Title: Mus musculus Steap2 – Metalloreductase STEAP2

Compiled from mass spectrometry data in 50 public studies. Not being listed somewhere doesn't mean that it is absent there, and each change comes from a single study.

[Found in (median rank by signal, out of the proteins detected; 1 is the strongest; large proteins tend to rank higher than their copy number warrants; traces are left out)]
- mIMCD3 cells; rank 1700 of 5400 (1 study)
- podocytes; rank 2300 of 7400 (1 study)
- C2C12 cells; rank 2400 of 7200 (1 study)
- brain endothelial cells; rank 2200 of 5500 (3 studies, 1800 to 2900)
- lymph node fibroblastic reticular cells; rank 1700 of 2800 (1 study)
- NIH-3T3 cells; rank 2800 of 6800 (3 studies, 2000 to 3000)
- lung adenocarcinoma cells; rank 2600 of 5500 (1 study)
- pancreatic cancer cells; rank 3000 of 7100 (1 study)
- kidney medullary cells; rank 2400 of 4200 (1 study)
- pericytes; rank 2700 of 5000 (1 study)
- tenocytes; rank 3200 of 6200 (1 study)
- lung fibroblasts; rank 4100 of 7100 (1 study)
- fibroblasts; rank 4400 of 7900 (1 study)
- small cell lung cancer cells; rank 3800 of 5700 (1 study)
- cerebellum; rank 4600 of 7000 (2 studies, 4300 to 4800)
- kidney tubules; rank 4500 of 6600 (1 study)
- brain; rank 4800 of 7500 (3 studies, 4600 to 7100)
- ML-1 cells; rank 4700 of 7000 (1 study)
- embryonic fibroblasts; rank 4700 of 6900 (9 studies, middle half 3300 to 5300)
- kidney; rank 5000 of 7700 (6 studies, 3600 to 6500)

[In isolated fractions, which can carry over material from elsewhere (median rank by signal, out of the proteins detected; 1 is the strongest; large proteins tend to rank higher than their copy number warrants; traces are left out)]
- E0771 LM2 cells, plasma membrane; rank 440 of 3300 (1 study)
- small intestinal epithelial cells, membranes; rank 1000 of 6400 (1 study)
- dermal microvascular endothelial cells, extracellular vesicles; rank 960 of 3300 (1 study)
- brain endothelial cells, extracellular vesicles; rank 1200 of 4900 (1 study)

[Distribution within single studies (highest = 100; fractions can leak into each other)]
- fractions of 4T1 cells: small extracellular vesicles 100, blebbisomes 66, motile vesicles 56, large extracellular vesicles 52, down to 2800 g pellet 28

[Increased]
- decellularized extracellular matrix of colon from mice | DSS colitis day 10 vs healthy | 3.1-fold (n=5)
- EpCAM+ colonic epithelial cells sorted from distal colon of C57BL/6 mice | wild-type C. rodentium-attached cells (6 dpi) vs uninfected | 1.4-fold (n=3)
- EpCAM+ colonic epithelial cells sorted from distal colon of C57BL/6 mice | CRM12 C. rodentium-attached cells (6 dpi) vs uninfected | 1.5-fold (n=3)
- matrix vesicles isolated from extracellular matrix of MC3T3-E1 mouse osteoblast cultures | day 21 vs day 7 of osteogenic differentiation | 2.1-fold (n=3)

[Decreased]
- mouse embryonic fibroblasts and early iPSC colonies during reprogramming with Yamanaka factors | day 3 vs day 0 of reprogramming, wild-type | 3.9-fold (n=3)
- mouse embryonic fibroblasts and early iPSC colonies during reprogramming with Yamanaka factors | day 3 vs day 0 of reprogramming, CYLD-deficient | 2.7-fold (n=3)
- mouse MIN6 pancreatic beta-cells | Tmed6 knockdown vs control | 1.6-fold (n=4)
- primary myoblasts isolated from mouse gastrocnemius muscle and expanded in culture | ERK inhibitor (24 h) vs DMSO | 5.7-fold (n=3)

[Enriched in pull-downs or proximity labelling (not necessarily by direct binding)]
- biotin-labeled proteins enriched from mouse cerebellum after in vivo photo-proximity labeling with GRID2 nanobody Nb381-DBF and labeling reagent 3 (Hyd-PEG4-dBt) | light irradiation (100 mA) vs no light | 2.3-fold (n=2)

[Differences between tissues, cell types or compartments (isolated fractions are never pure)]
- extracellular vesicles from mouse 4T1 breast cancer cells | MoVes vs small EVs | 1.6-fold lower (n=3)
- Mus musculus | dorsal spinal cord vs dorsal root ganglia | quantified only in Spinal cord (n=6)